**rpl901 (Large ribosomal subunit protein uL6A) in Schizosaccharomyces pombe [Q10232]**

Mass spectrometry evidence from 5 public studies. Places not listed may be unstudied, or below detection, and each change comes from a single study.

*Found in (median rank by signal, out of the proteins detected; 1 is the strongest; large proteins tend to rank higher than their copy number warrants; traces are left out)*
  cultured cells; no. 230 of 1800 (4 studies, 75 to 320)

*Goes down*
  Schizosaccharomyces pombe whole-cell lysates | phosphate-free medium for 4 h vs before starvation | 1.4x
  Schizosaccharomyces pombe whole-cell lysates | phosphate-free medium for 8 h vs before starvation | 2.4x
  Schizosaccharomyces pombe whole-cell lysates | phosphate-free medium for 12 h vs before starvation | 3.1x
  Schizosaccharomyces pombe whole-cell lysates | phosphate-free medium for 24 h vs before starvation | 3.9x